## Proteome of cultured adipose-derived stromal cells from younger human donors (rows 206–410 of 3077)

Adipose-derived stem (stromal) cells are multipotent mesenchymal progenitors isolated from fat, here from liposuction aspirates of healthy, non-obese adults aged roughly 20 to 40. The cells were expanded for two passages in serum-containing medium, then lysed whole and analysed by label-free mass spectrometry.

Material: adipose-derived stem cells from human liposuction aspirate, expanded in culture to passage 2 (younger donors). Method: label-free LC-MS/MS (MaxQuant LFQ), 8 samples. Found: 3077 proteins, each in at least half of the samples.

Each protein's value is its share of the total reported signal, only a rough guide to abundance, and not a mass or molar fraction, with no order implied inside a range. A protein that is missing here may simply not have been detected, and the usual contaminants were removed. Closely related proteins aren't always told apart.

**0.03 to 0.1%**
Symbol,Protein name
ACLY,ATP-citrate synthase
ACTR2,Actin-related protein 2
ALCAM,CD166 antigen
ARF4,ADP-ribosylation factor 4
ARHGDIA,Rho GDP-dissociation inhibitor 1
ARPC1B,Actin-related protein 2/3 complex subunit 1B
ARPC2,Actin-related protein 2/3 complex subunit 2
ARPC3,Actin-related protein 2/3 complex subunit 3
ATP5F1C,"ATP synthase F(1) complex subunit gamma, mitochondrial"
B2M,Beta-2-microglobulin
BANF1,Barrier-to-autointegration factor
BASP1,Brain acid soluble protein 1
BTF3,Transcription factor BTF3
C1QBP,"Complement component 1 Q subcomponent-binding protein, mitochondrial"
CAPNS1,Calpain small subunit 1
CAPZA1,F-actin-capping protein subunit alpha-1
CAVIN3,Caveolae-associated protein 3
CCT2,T-complex protein 1 subunit beta
CCT3,T-complex protein 1 subunit gamma
CCT4,T-complex protein 1 subunit delta
CCT7,T-complex protein 1 subunit eta
CCT8,T-complex protein 1 subunit theta
CD81,CD81 antigen
CKAP4,Cytoskeleton-associated protein 4
CLIC4,Chloride intracellular channel protein 4
CNN2,Calponin-2
COL3A1,Collagen alpha-1(III) chain
COL6A2,Collagen alpha-2(VI) chain
COL6A3,Collagen alpha-3(VI) chain
COPB1,Coatomer subunit beta
COPB2,Coatomer subunit beta'
COPE,Coatomer subunit epsilon
COPG1,Coatomer subunit gamma-1
CORO1C,Coronin-1C
COTL1,Coactosin-like protein
COX5A,"Cytochrome c oxidase subunit 5A, mitochondrial"
COX7A2,"Cytochrome c oxidase subunit 7A2, mitochondrial"
CS,"Citrate synthase, mitochondrial"
CSRP1,Cysteine and glycine-rich protein 1
CYB5R3,NADH-cytochrome b5 reductase 3
DBN1,Drebrin
DDX1,ATP-dependent RNA helicase DDX1
DDX39B,Spliceosome RNA helicase DDX39B
DDX3X,ATP-dependent RNA helicase DDX3X
DDX5,Probable ATP-dependent RNA helicase DDX5
DHX9,ATP-dependent RNA helicase A
DPYSL2,Dihydropyrimidinase-related protein 2
DSTN,Destrin
DYRK1B,Dual specificity tyrosine-phosphorylation-regulated kinase 1B
EEF1D,Elongation factor 1-delta
EHD2,EH domain-containing protein 2
EIF1,Eukaryotic translation initiation factor 1
EIF3F,Eukaryotic translation initiation factor 3 subunit F
EIF4B,Eukaryotic translation initiation factor 4B
EIF6,Eukaryotic translation initiation factor 6
ENG,Endoglin
ERH,Enhancer of rudimentary homolog
FERMT2,Fermitin family homolog 2
FHOD1,FH1/FH2 domain-containing protein 1
FIS1,Mitochondrial fission 1 protein
FKBP10,Peptidyl-prolyl cis-trans isomerase FKBP10
FLNB,Filamin-B
FSCN1,Fascin
FUS,RNA-binding protein FUS
G3BP1,Ras GTPase-activating protein-binding protein 1
GARS1,Glycine--tRNA ligase
GDI2,Rab GDP dissociation inhibitor beta
GLS,"Glutaminase kidney isoform, mitochondrial"
GNAI2,Guanine nucleotide-binding protein G(i) subunit alpha-2
GNB1,Guanine nucleotide-binding protein G(I)/G(S)/G(T) subunit beta-1
GPI,Glucose-6-phosphate isomerase
GSN,Gelsolin
GSPT1,Eukaryotic peptide chain release factor GTP-binding subunit ERF3A
GSTP1,Glutathione S-transferase P
H1-5,Histone H1.5
H2AC18/H2AC20,Histone H2A type 2-A
H2AX,Histone H2AX
H2AZ2/H2AZ1,Histone H2A.V
H3-7,Histone H3-7
HDLBP,Vigilin
HNRNPAB,Heterogeneous nuclear ribonucleoprotein A/B
HNRNPF,Heterogeneous nuclear ribonucleoprotein F
HNRNPH1,Heterogeneous nuclear ribonucleoprotein H
HNRNPM,Heterogeneous nuclear ribonucleoprotein M
HNRNPR,Heterogeneous nuclear ribonucleoprotein R
HSPA1A/HSPA1B,Heat shock 70 kDa protein 1A
HSPA9,"Stress-70 protein, mitochondrial"
HSPB7,Heat shock protein beta-7
HSPE1,"10 kDa heat shock protein, mitochondrial"
ILF2,Interleukin enhancer-binding factor 2
IPO5,Importin-5
ITGA5,Integrin alpha-5
KHDRBS1,"KH domain-containing, RNA-binding, signal transduction-associated protein 1"
KPNB1,Importin subunit beta-1
LAMP1,Lysosome-associated membrane glycoprotein 1
LARP1,La-related protein 1
LASP1,LIM and SH3 domain protein 1
LCP1,Plastin-2
LGALS3,Galectin-3
LRRC59,Leucine-rich repeat-containing protein 59
MARCKS,Myristoylated alanine-rich C-kinase substrate
MCFD2,Multiple coagulation factor deficiency protein 2
MDH2,"Malate dehydrogenase, mitochondrial"
MPZL1,Myelin protein zero-like protein 1
MYOF,Myoferlin
NACA,"Nascent polypeptide-associated complex subunit alpha, muscle-specific form"
NAP1L1,Nucleosome assembly protein 1-like 1
NDRG1,Protein NDRG1
NSF,Vesicle-fusing ATPase
NT5E,5'-nucleotidase
P4HA2,Prolyl 4-hydroxylase subunit alpha-2
PA2G4,Proliferation-associated protein 2G4
PARK7,Parkinson disease protein 7
PDLIM7,PDZ and LIM domain protein 7
PEA15,Astrocytic phosphoprotein PEA-15
PEBP1,Phosphatidylethanolamine-binding protein 1
PGRMC1,Membrane-associated progesterone receptor component 1
PHB2,Prohibitin-2
PLIN3,Perilipin-3
PLS3,Plastin-3
PLXNA1,Plexin-A1
PPL,Periplakin
PPP1CB,Serine/threonine-protein phosphatase PP1-beta catalytic subunit
PPP2R1A,Serine/threonine-protein phosphatase 2A 65 kDa regulatory subunit A alpha isoform
PRDX3,"Thioredoxin-dependent peroxide reductase, mitochondrial"
PRDX6,Peroxiredoxin-6
PRKCSH,Glucosidase 2 subunit beta
PRR14L,Protein PRR14L
PSMB2,Proteasome subunit beta type-2
PSMD1,26S proteasome non-ATPase regulatory subunit 1
PSMD7,26S proteasome non-ATPase regulatory subunit 7
PTGES3,Prostaglandin E synthase 3
RBMX,"RNA-binding motif protein, X chromosome"
RCN1,Reticulocalbin-1
RCN3,Reticulocalbin-3
RHOC,Rho-related GTP-binding protein RhoC
RPL10A,Large ribosomal subunit protein uL1
RPL12,Large ribosomal subunit protein uL11
RPL13A,Large ribosomal subunit protein uL13
RPL14,Large ribosomal subunit protein eL14
RPL18A,Large ribosomal subunit protein eL20
RPL19,Large ribosomal subunit protein eL19
RPL22L1,Ribosomal protein eL22-like
RPL24,Large ribosomal subunit protein eL24
RPL26L1,Ribosomal protein uL24-like
RPL28,Large ribosomal subunit protein eL28
RPL32,Large ribosomal subunit protein eL32
RPL34,Large ribosomal subunit protein eL34
RPL35,Large ribosomal subunit protein uL29
RPL35A,Large ribosomal subunit protein eL33
RPL36,Large ribosomal subunit protein eL36
RPL38,Large ribosomal subunit protein eL38
RPN1,Dolichyl-diphosphooligosaccharide--protein glycosyltransferase subunit 1
RPN2,Dolichyl-diphosphooligosaccharide--protein glycosyltransferase subunit 2
RPS14,Small ribosomal subunit protein uS11
RPS15A,Small ribosomal subunit protein uS8
RPS21,Small ribosomal subunit protein eS21
RPS27L,Ribosomal protein eS27-like
RPS28,Small ribosomal subunit protein eS28
RPS5,Small ribosomal subunit protein uS7
RPS9,Small ribosomal subunit protein uS4
RRBP1,Ribosome-binding protein 1
S100A4,Protein S100-A4
SAR1A,Small COPII coat GTPase SAR1A
SCARB2,Lysosome membrane protein 2
SEC13,Protein SEC13 homolog
SEC23A,Protein transport protein Sec23A
SEC24D,Protein transport protein Sec24D
SEPTIN2,Septin-2
SERBP1,SERPINE1 mRNA-binding protein 1
SET/SETSIP,Protein SET
SLC1A5,Neutral amino acid transporter B(0)
SLC25A3,Solute carrier family 25 member 3
SND1,Staphylococcal nuclease domain-containing protein 1
SNRNP200,U5 small nuclear ribonucleoprotein 200 kDa helicase
SNRPD3,Small nuclear ribonucleoprotein Sm D3
SNRPE,Small nuclear ribonucleoprotein E
SPARC,SPARC
SPTAN1,"Spectrin alpha chain, non-erythrocytic 1"
SRP9,Signal recognition particle 9 kDa protein
SRSF7,Serine/arginine-rich splicing factor 7
SSR4,Translocon-associated protein subunit delta
SUB1,Activated RNA polymerase II transcriptional coactivator p15
SUN2,SUN domain-containing protein 2
SYNCRIP,Heterogeneous nuclear ribonucleoprotein Q
TCP1,T-complex protein 1 subunit alpha
TKT,Transketolase
TMED10,Transmembrane emp24 domain-containing protein 10
TPD52L2,Tumor protein D54
TPT1,Translationally-controlled tumor protein
TUBA1C,Tubulin alpha-1C chain
TUBB2A,Tubulin beta-2A chain
TUBB3,Tubulin beta-3 chain
TUFM,"Elongation factor Tu, mitochondrial"
TXNDC5,Thioredoxin domain-containing protein 5
U2AF2,Splicing factor U2AF 65 kDa subunit
UBA1,Ubiquitin-like modifier-activating enzyme 1
UGDH,UDP-glucose 6-dehydrogenase
USO1,General vesicular transport factor p115
VAT1,Synaptic vesicle membrane protein VAT-1 homolog
VCL,Vinculin
VDAC2,Non-selective voltage-gated ion channel VDAC2
WDR1,WD repeat-containing protein 1
YWHAH,14-3-3 protein eta
ZYX,Zyxin